**ANKRD13A – Ankyrin repeat domain 13A, Canis lupus**

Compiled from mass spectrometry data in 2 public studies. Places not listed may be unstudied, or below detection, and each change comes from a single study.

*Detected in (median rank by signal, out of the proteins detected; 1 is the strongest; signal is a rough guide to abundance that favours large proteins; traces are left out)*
endothelial colony-forming cells  no. 4600 of 7200 (1 study)

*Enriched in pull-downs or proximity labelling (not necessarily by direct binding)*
anti-GFP pull-downs from MDCK-C7 cells expressing tagged human claudins or GFP; claudin 10b pull-down vs GFP alone: quantified only in Claudin 10b (n=4)
anti-GFP pull-downs from MDCK-C7 cells expressing tagged human claudins or GFP; claudin 15 pull-down vs GFP alone: quantified only in Claudin 15 (n=4)